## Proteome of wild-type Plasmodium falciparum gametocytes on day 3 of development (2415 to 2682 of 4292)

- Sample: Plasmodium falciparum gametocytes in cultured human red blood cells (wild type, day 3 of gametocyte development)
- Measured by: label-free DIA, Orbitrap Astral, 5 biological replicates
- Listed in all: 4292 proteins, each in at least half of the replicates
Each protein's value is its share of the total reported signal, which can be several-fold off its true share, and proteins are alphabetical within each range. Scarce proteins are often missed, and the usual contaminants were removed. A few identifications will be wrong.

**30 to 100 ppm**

| Gene | Protein id | Protein name |
| --- | --- | --- |
| ABCB6 | Q8IDH9 | ABC transporter ATM1 |
| ATG11 | Q8I659 | Putative autophagy-related protein 11 |
| CERLI2 | Q8I1X7 | Rhoptry surface protein CERLI2 |
| GCalpha | Q8IHY1 | Guanylate cyclase alpha |
| GPI8 | Q8II76 | GPI-anchor transamidase |
| GST | Q8ILQ7 | Glutathione S-transferase |
| MAL3P3.19 | O00806 | Large ribosomal subunit protein P2 |
| MED6 | Q8IKE0 | Mediator of RNA polymerase II transcription subunit 6 |
| ORC1 | Q8I615 | Origin recognition complex subunit 1 |
| PF07_0021 | Q8IC19 | Uncharacterized protein PF07_0021 |
| PF08_0084 | Q8IAW3 | U1 small nuclear ribonucleoprotein C |
| PF14_0089 | Q8IM04 | Uncharacterized protein PF3D7_1409200 |
| PF3D7_0105500 | Q8I286 | Uncharacterized protein |
| PF3D7_0109200 | Q8I0V9 | Cleavage and polyadenylation specificity factor subunit 5 |
| PF3D7_0111900 | Q8I227 | Mitochondrial distribution and morphology protein 35 |
| PF3D7_0209100 | O96176 | Patatin-like phospholipase, putative |
| PF3D7_0209200 | O96177 | Exosome complex component MTR3, putative |
| PF3D7_0210800 | O96190 | Uncharacterized protein |
| PF3D7_0211300 | Q8I661 | Ubiquinol-cytochrome-c reductase complex assembly factor 1, putative |
| PF3D7_0212000 | O96200 | GDP-fructose:GMP antiporter, putative |
| PF3D7_0212200 | O96202 | Ribosomal protein L12, mitochondrial, putative |
| PF3D7_0215400 | O96233 | Uncharacterized protein |
| PF3D7_0217400 | A0A143ZYK0 | Uncharacterized protein |
| PF3D7_0218600 | O96266 | Patatin-like phospholipase, putative |
| PF3D7_0301400 | C0H467 | Uncharacterized protein |
| PF3D7_0304900 | Q9NLB6 | Uncharacterized protein |
| PF3D7_0313100 | O77341 | Ubiquitin-protein ligase, putative |
| PF3D7_0313200 | O77340 | Uncharacterized protein |
| PF3D7_0313800 | C0H472 | Uncharacterized protein |
| PF3D7_0315200 | O97267 | Circumsporozoite- and TRAP-related protein |
| PF3D7_0317400 | O77383 | DNA replication complex GINS protein, putative |
| PF3D7_0319100 | O77367 | E3 ubiquitin-protein ligase RBX1, putative |
| PF3D7_0320400 | O97283 | Oocyst capsule protein Cap380 |
| PF3D7_0323200 | O97300 | Uncharacterized protein |
| PF3D7_0403900 | Q8I1Z0 | SET domain protein, putative |
| PF3D7_0408200 | Q9U0K4 | Uncharacterized protein |
| PF3D7_0416600 | Q8I1S1 | Prohibitin-like protein PHBL, putative |
| PF3D7_0418600 | Q8I1Q1 | Regulator of chromosome condensation, putative |
| PF3D7_0418700 | Q8I1Q0 | RNA-binding protein NOB1, putative |
| PF3D7_0419400 | Q8I1P3 | Oocyst capsule protein |
| PF3D7_0420000 | Q8I1N9 | Zinc finger protein, putative |
| PF3D7_0423100 | Q8IFN5 | AP complex subunit sigma |
| PF3D7_0503900 | Q8I462 | Phytanoyl-CoA dioxygenase |
| PF3D7_0508300 | Q8I420 | Triose phosphate transporter |
| PF3D7_0513200 | Q8I3X5 | RSE1/DDB1/CPSF1 C-terminal domain-containing protein |
| PF3D7_0513900 | Q8I3W8 | Uncharacterized protein |
| PF3D7_0515900 | Q8I3U9 | NLI interacting factor-like phosphatase, putative |
| PF3D7_0521200 | C0H4F4 | Uncharacterized protein |
| PF3D7_0522900 | Q8I3N4 | Zinc finger protein, putative |
| PF3D7_0523600 | A0A5K1K8Q3 | GINS subunit domain-containing protein |
| PF3D7_0524800 | Q8I3L7 | Ubiquitin fusion degradation protein 1, putative |
| PF3D7_0525200 | Q8I3L3 | Structural maintenance of chromosomes protein 6, putative |
| PF3D7_0525600 | A0A5K1K9E4 | RNA methyltransferase, putative |
| PF3D7_0526200.2 | A0A143ZVA6 | ADP-ribosylation factor GTPase-activating protein, putative |
| PF3D7_0526700 | Q8I3J8 | Uncharacterized protein |
| PF3D7_0529900 | Q8I3G9 | RING zinc finger protein, putative |
| PF3D7_0604200 | C6KSP0 | Mitochondrial ribosomal protein L41, putative |
| PF3D7_0604300 | C6KSP1 | Uncharacterized protein |
| PF3D7_0605500 | C6KSQ3 | Cyclin dependent kinase binding protein, putative |
| PF3D7_0607200 | C6KSS0 | RING zinc finger protein, putative |
| PF3D7_0607600 | C6KSS4 | Spindle assembly abnormal protein 6, putative |
| PF3D7_0609300 | C6KSU0 | Uncharacterized protein |
| PF3D7_0614400 | C6KSY5 | Pre-mRNA-splicing factor CWF7, putative |
| PF3D7_0615900 | A0A5K1K895 | Protein phosphatase, putative |
| PF3D7_0619000.1 | C6KT30 | FPL domain-containing protein |
| PF3D7_0619600 | C6KT36 | Uncharacterized protein |
| PF3D7_0622300 | C6KT60 | Vacuolar transporter chaperone, putative |
| PF3D7_0622600 | C0H4H6 | Cytochrome b-c1 complex subunit 9, putative |
| PF3D7_0624700 | C6KT83 | N-acetylglucosaminylphosphatidylinositol deacetylase |
| PF3D7_0625800 | C6KT94 | Uncharacterized protein |
| PF3D7_0626500 | C6KTA1 | Uncharacterized protein |
| PF3D7_0629900 | C6KTD4 |  |
| PF3D7_0703700 | Q8IC33 | Uncharacterized protein |
| PF3D7_0704100 | C0H4K4 | Basal complex transmembrane protein 2 |
| PF3D7_0705000 | Q8IC20 | mRNA (guanine-N(7))-methyltransferase |
| PF3D7_0705300 | Q8IC17 | Origin recognition complex subunit 2 |
| PF3D7_0707500 | Q8IC14 | Uncharacterized protein |
| PF3D7_0707900 | Q8IC10 | Ribosome biogenesis protein NSA2 homolog |
| PF3D7_0708100 | Q8IC08 | DNA-directed RNA polymerases I, II, and III subunit RPABC5 |
| PF3D7_0711100 | Q8IBX9 | Uncharacterized protein |
| PF3D7_0716100 | Q8IBT9 | Protein SDA1, putative |
| PF3D7_0718000 | C0H4N5 | Dynein heavy chain, putative |
| PF3D7_0718700 | Q8IBR4 | Uncharacterized protein |
| PF3D7_0721400 | Q8IBN7 | Rhoptry protein, putative |
| PF3D7_0724000 | C0H4P1 | Rab GTPase activator and protein kinase, putative |
| PF3D7_0728700 | Q8IBH1 | Alpha/beta hydrolase, putative |
| PF3D7_0730800.1 | Q8IBF3 | Uncharacterized protein |
| PF3D7_0802600 | C0H4R1 | Adenylyl cyclase beta |
| PF3D7_0803800 | Q7K6A9 | Proteasome subunit beta |
| PF3D7_0804400 | Q8IAP0 | Methionine aminopeptidase 1c, putative |
| PF3D7_0804600 | C0H4R3 | tRNA pseudouridine synthase, putative |
| PF3D7_0806500 | Q8IAQ5 | DnaJ protein, putative |
| PF3D7_0807900 | Q8IAR7 | tyrosine--tRNA ligase |
| PF3D7_0808100 | C0H4T0 | AP-3 complex subunit delta, putative |
| PF3D7_0809100 | Q8IAS7 | Erythrocyte membrane protein 1, PfEMP1 |
| PF3D7_0809250 | A0A5K1K8Z8 | Uncharacterized protein |
| PF3D7_0809400 | Q8IAS9 | Uncharacterized protein |
| PF3D7_0810000 | Q8IAT5 | Acyl-CoA binding protein, putative |
| PF3D7_0811500 | A0A5K1K956 | Histone-arginine methyltransferase CARM1, putative |
| PF3D7_0812100 | Q8IAV6 | Proteasome activator complex subunit 4, putative |
| PF3D7_0815300 | Q8IAZ0 | FAD-dependent monooxygenase, putative |
| PF3D7_0815500 | Q8IAZ2 | Uncharacterized protein |
| PF3D7_0816400 | C0H4U9 | EF-hand calcium-binding domain-containing protein, putative |
| PF3D7_0817600 | Q8IB11 | Uncharacterized protein |
| PF3D7_0818400 | C0H4V7 | rRNA-processing protein FCF1, putative |
| PF3D7_0818700 | C0H4V8 | DNA helicase, putative |
| PF3D7_0823700 | Q8IB71 | Mitochondrial import receptor subunit TOM7, putative |
| PF3D7_0824900 | Q8IB83 | Uncharacterized protein |
| PF3D7_0831000 | Q8IBD6 | Plasmodium RESA N-terminal domain-containing protein |
| PF3D7_0907600 | Q8I375 | Translation initiation factor SUI1, putative |
| PF3D7_0913000 | Q8I322 | DUF2423 domain-containing protein |
| PF3D7_0915300 | Q8I2Z9 | Heptatricopeptide repeat-containing protein, putative |
| PF3D7_0917000 | Q8I2Y3 | Merozoite organizing protein |
| PF3D7_0918600 | Q8I2W7 | DNA 3'-5' helicase |
| PF3D7_0918900 | Q8I2W4 | glutamate--cysteine ligase |
| PF3D7_0919800 | Q8I2V5 | Oxidation resistance protein 1 |
| PF3D7_0924600 | Q8I2R1 | Uncharacterized protein |
| PF3D7_0925600 | Q8I2Q2 | Protein yippee-like |
| PF3D7_0927600 | Q8I2N3 | RNA-binding protein, putative |
| PF3D7_0928000.1 | Q8I2M9 | Cytochrome c oxidase subunit 6B, putative |
| PF3D7_0929000 | Q8I2M0 | Transcription initiation factor TFIID subunit 7, putative |
| PF3D7_0931800 | Q8I0U7 | Proteasome subunit beta type-6, putative |
| PF3D7_0932400 | Q8I2J2 | Peptide chain release factor 1 |
| PF3D7_0935400 | Q8I2G6 | Gametocyte development protein 1 |
| PF3D7_1001200 | Q8IK24 | Acyl-CoA-binding domain-containing protein 6 |
| PF3D7_1002700 | Q8IK09 | Uncharacterized protein |
| PF3D7_1003100 | C6S3C0 | Uncharacterized protein |
| PF3D7_1004800 | Q8IJY9 | ADP/ATP carrier protein, putative |
| PF3D7_1006100 | A0A143ZX72 | CCR4-NOT transcription complex subunit 5, putative |
| PF3D7_1006500 | Q8IJX6 | Uncharacterized protein |
| PF3D7_1008000 | Q8IJW3 | histone deacetylase |
| PF3D7_1009500 | Q8IJV0 | Metalloprotease, putative |
| PF3D7_1010200 | Q8IJU3 | DNA2/NAM7 helicase, putative |
| PF3D7_1010900 | Q8IJT6 | PIH1 N-terminal domain-containing protein |
| PF3D7_1012100 | Q8IJS4 | Uncharacterized protein |
| PF3D7_1013800 | Q8IJQ7 | Uncharacterized protein |
| PF3D7_1014400 | Q8IJQ1 | Cyclin-dependent kinase 2 homolog |
| PF3D7_1015400 | Q8IJP1 | RecQ mediated genome instability protein 1 OB-fold domain-containing protein |
| PF3D7_1016200 | Q8IJN4 | Rab3 GTPase-activating protein non-catalytic subunit, putative |
| PF3D7_1016500 | Q8IJN2 | Plasmodium RESA N-terminal domain-containing protein |
| PF3D7_1017600 | Q8IJM3 | Inhibitor of growth protein N-terminal histone-binding domain-containing protein |
| PF3D7_1018200 | C6S3C9 | Serine/threonine-protein phosphatase |
| PF3D7_1018500 | C6S3D1 | Pre-mRNA-splicing factor RDS3, putative |
| PF3D7_1018600 | Q8IJL6 | tRNA(Phe) 7-[(3-amino-3-carboxypropyl)-4-demethylwyosine(37)-N(4)]-methyltransferase |
| PF3D7_1019600 | Q8IJK6 | PH domain-containing protein |
| PF3D7_1021700 | Q8IJI6 | Uncharacterized protein |
| PF3D7_1022000 | Q8IJI3 | RNA-binding protein, putative |
| PF3D7_1022600 | Q8IJH9 | Kelch protein K10 |
| PF3D7_1025200 | C6S3D4 | ATP synthase mitochondrial F1 complex assembly factor 2, putative |
| PF3D7_1025900 | A0A143ZYA5 | Uncharacterized protein |
| PF3D7_1030200 | Q8IJA3 | Claudin-like apicomplexan microneme protein, putative |
| PF3D7_1032300 | Q8IJ84 | Uncharacterized protein |
| PF3D7_1032800 | C6S3E1 | Leucine-rich repeat protein |
| PF3D7_1033000 | Q8IJ78 | Heptatricopeptide repeat-containing protein HPR1, putative |
| PF3D7_1033100 | Q8IJ77 | S-adenosylmethionine decarboxylase/ornithine decarboxylase |
| PF3D7_1033400 | Q8IJ74 | Haloacid dehalogenase-like hydrolase |
| PF3D7_1033500 | Q8IJ73 | WD repeat-containing protein 70, putative |
| PF3D7_1034500 | Q8IJ65 | Uncharacterized protein |
| PF3D7_1106300 | A0A143ZZN7 | Exonuclease, putative |
| PF3D7_1119200 | A0A143ZYQ2 | DUF1764 domain-containing protein |
| PF3D7_1119900 | Q8IIG8 | Protein transport protein SEC16, putative |
| PF3D7_1121200 | Q8IIF5 | Uncharacterized protein |
| PF3D7_1121500 | Q8IIF1 | Uncharacterized protein |
| PF3D7_1126600 | Q8II98 | Steryl ester hydrolase, putative |
| PF3D7_1134300 | Q8II21 | Uncharacterized protein |
| PF3D7_1136200 | Q8II02 | Uncharacterized protein |
| PF3D7_1139800 | Q8IHW8 | Uncharacterized protein |
| PF3D7_1145600 | A0A143ZYV4 | TMEM65 domain-containing protein, putative |
| PF3D7_1202100.1 | Q8I624 | SRAP domain-containing protein, putative |
| PF3D7_1205300 | A0A143ZZL4 | Plasmodium RESA N-terminal domain-containing protein |
| PF3D7_1206000 | Q8I5Y5 | Shewanella-like protein phosphatase 2 |
| PF3D7_1210700 | Q8I5U2 | Uncharacterized protein |
| PF3D7_1221600 | Q8I5J7 | Protein TSSC1, putative |
| PF3D7_1223000 | Q8I5I5 | Uncharacterized protein |
| PF3D7_1224900 | Q8I5G8 | Splicing factor 3B subunit 6, putative |
| PF3D7_1226400 | Q8I5F3 | Mic1 domain-containing protein |
| PF3D7_1231500 | Q8I5A5 | Mitosis protein dim1, putative |
| PF3D7_1233800 | Q8I584 | Uncharacterized protein |
| PF3D7_1238700 | A0A144A4I8 | BTB/POZ domain-containing protein, putative |
| PF3D7_1239100 | Q8I532 | Large ribosomal subunit protein uL23m |
| PF3D7_1239500 | Q8I528 | DNA topoisomerase 2 |
| PF3D7_1243800 | Q8I4Z2 | WD repeat-containing protein 82, putative |
| PF3D7_1246600 | Q8I4W6 | Pre-mRNA-splicing factor CWC26, putative |
| PF3D7_1249500 | Q8I4T9 | Protein CutA, putative |
| PF3D7_1250800 | Q8I4S6 | DNA repair protein rhp16, putative |
| PF3D7_1251800 | Q8I4R6 | Uncharacterized protein |
| PF3D7_1303300 | Q8IET2 | Uncharacterized protein |
| PF3D7_1304400 | Q8IES1 | PUB domain-containing protein, putative |
| PF3D7_1305100 | Q8IER5 | Protein AMR3 |
| PF3D7_1307200 | Q8IEP3 | DnaJ protein, putative |
| PF3D7_1314300 | Q8IEH1 | MACRO domain-containing protein, putative |
| PF3D7_1318300 | Q8IED3 | Uncharacterized protein |
| PF3D7_1320700 | Q8IEA7 | Uncharacterized protein |
| PF3D7_1324300 | Q8IE74 | Uncharacterized protein |
| PF3D7_1326400 | A0A5K1K977 | Translation initiation factor eIF2B subunit gamma |
| PF3D7_1326900 | C0H5E2 | KIF-binding protein |
| PF3D7_1327400 | A0A5K1K8S4 | Uncharacterized protein |
| PF3D7_1329400 | Q8IE53 | AMP deaminase |
| PF3D7_1330300 | C0H5E9 | DnaJ protein, putative |
| PF3D7_1330700 | A0A5K1K957 | GPI transamidase subunit PIG-U, putative |
| PF3D7_1332500 | Q8IE03 | SAM-dependent RNA methyltransferase, putative |
| PF3D7_1335000 | Q8IDX9 | MSP7-like protein |
| PF3D7_1342200 | A0A5K1K8X3 | Uncharacterized protein |
| PF3D7_1342300 | A0A5K1K972 | Tetratricopeptide repeat protein, putative |
| PF3D7_1342700 | Q8IDR2 | DNA-directed RNA polymerases I, II, and III subunit RPABC4, putative |
| PF3D7_1343800 | C0H5G6 | Chloroquine resistance marker protein |
| PF3D7_1343900 | C0H5G7 | U4/U6 small nuclear ribonucleoprotein PRP4, putative |
| PF3D7_1348000 | A0A5K1K8E9 | Uncharacterized protein |
| PF3D7_1350500 | A0A5K1K8S2 | OTU domain-containing protein |
| PF3D7_1352000 | A0A5K1K8H4 | GTP-binding protein, putative |
| PF3D7_1352200 | A0A5K1K8T1 | U3 small nucleolar RNA-associated protein 15, putative |
| PF3D7_1353500 | Q8IDG5 | RNA polymerase II transcription factor B subunit 4, putative |
| PF3D7_1355900 | Q8IDE3 | RWD domain-containing protein, putative |
| PF3D7_1356300 | Q8IDD9 | Ubiquitin-conjugating enzyme E2, putative |
| PF3D7_1359900 | A0A5K1K916 | Uncharacterized protein |
| PF3D7_1363200 | Q8ID74 | Bifunctional polynucleotide phosphatase/kinase |
| PF3D7_1363600 | A0A5K1K954 | Uncharacterized protein |
| PF3D7_1364300 | A0A5K1K9B8 | RNA helicase |
| PF3D7_1364500 | Q8ID62 | Exosome complex component RRP45, putative |
| PF3D7_1365500 | Q8I6T0 | Aminomethyltransferase, mitochondrial, putative |
| PF3D7_1368700 | Q8ID23 | Mitochondrial carrier protein, putative |
| PF3D7_1368800 | Q8ID22 | DNA repair endonuclease XPF, putative |
| PF3D7_1369600 | A0A5K1K942 | Uncharacterized protein |
| PF3D7_1371900 | C0H5M6 | Uncharacterized protein |
| PF3D7_1402400 | Q8IM65 | Zinc finger protein, putative |
| PF3D7_1403800 | Q8IM56 | Nuclear formin-like protein MISFIT, putative |
| PF3D7_1404000 | Q8IM54 | DNA-directed RNA polymerase II subunit RPB4, putative |
| PF3D7_1410900 | Q8ILY6 | Ribosome maturation protein SBDS, putative |
| PF3D7_1412100 | Q8ILX3 | Mini-chromosome maintenance complex-binding protein, putative |
| PF3D7_1415000 | Q8ILU6 | Uracil-DNA glycosylase |
| PF3D7_1415500 | A0A144A1F5 | Uncharacterized protein |
| PF3D7_1415900 | Q8ILT7 | Zinc finger protein, putative |
| PF3D7_1416400 | Q8ILT2 | Uncharacterized protein |
| PF3D7_1419600 | Q8ILQ4 | Uncharacterized protein |
| PF3D7_1421500 | Q8ILN5 | Mitochondrial import inner membrane translocase subunit |
| PF3D7_1422200 | Q8ILN0 | Uncharacterized protein |
| PF3D7_1425400 | Q8ILK9 | DEAD/DEAH box helicase, putative |
| PF3D7_1429900 | Q8ILG5 | DNA 3'-5' helicase |
| PF3D7_1433100 | Q8ILD2 | HID1 domain-containing protein, putative |
| PF3D7_1436200 | Q8ILA2 | Basal complex protein BCP1 |
| PF3D7_1436400 | C6S3I5 | Uncharacterized protein |
| PF3D7_1437100 | Q8IL95 | Rubredoxin-like domain-containing protein |
| PF3D7_1437400 | Q8IL92 | Pantothenate kinase 2, putative |
| PF3D7_1439100 | Q8IL78 | DEAD/DEAH box helicase, putative |
| PF3D7_1440400 | Q8IL66 | Zinc finger protein, putative |
| PF3D7_1441700 | Q8IL53 | Mitochondrial inner membrane protease ATP23, putative |
| PF3D7_1443200 | Q8IL39 | Heptatricopeptide repeat-containing protein, putative |
| PF3D7_1443600 | Q8IL35 | Gamma-tubulin complex component, putative |
| PF3D7_1444100 | Q8IL30 | MSP domain-containing protein |
| PF3D7_1445300 | Q8IL20 | Small ribosomal subunit protein mS29 |
| PF3D7_1445500 | Q8IL18 | Nuclear nucleic acid-binding protein C1D |
| PF3D7_1446300 | Q8IL10 | Uncharacterized protein |
| PF3D7_1447100 | Q8IL01 | Uncharacterized protein |
| PF3D7_1450900 | Q8IKW7 | Acetyl-CoA acetyltransferase, putative |
| PF3D7_1451000 | Q8IKW6 | Uncharacterized protein |
| PF3D7_1452100 | Q8IKV5 | Leucine-rich repeat protein |
| PF3D7_1455800 | Q8IKS0 | LCCL domain-containing protein |
| PF3D7_1458500 | Q8IKP6 | Spindle assembly abnormal protein 4, putative |
| PF3D7_1463400 | Q8IKK2 | DNA-directed RNA polymerase III subunit RPC4, putative |
| PF3D7_1465200 | Q8IKI6 | Mediator of RNA polymerase II transcription subunit 4, putative |
| PF3D7_1469800 | Q8IKD9 | Uncharacterized protein |
| PF3D7_1473500 | Q8IKA2 | Uncharacterized protein |
| PF3D7_1478100 | Q8IK54 | Uncharacterized protein |
| PFF1365c | C6KTB7 | Putative E3 ubiquitin-protein ligase protein PFF1365c |
| PNP | Q8I3X4 | Purine nucleoside phosphorylase |
| RH1 | P86148 | Reticulocyte-binding protein homolog 1 |
| TMK | Q8I4S1 | Thymidylate kinase |
| YVH1 | O77334 | Dual specificity protein phosphatase YVH1 |